Stromal interaction molecule 1a (stim1a), Danio rerio

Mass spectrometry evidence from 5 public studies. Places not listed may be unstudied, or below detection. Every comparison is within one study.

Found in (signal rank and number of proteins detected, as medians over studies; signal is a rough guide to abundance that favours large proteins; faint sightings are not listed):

sperm	#2200 of 4700 (1 study)
embryo	#3200 of 5700 (2 studies, 1200 to 5300)
PAC2 cells	#3800 of 6400 (1 study)
larval trunk	#3600 of 5700 (1 study)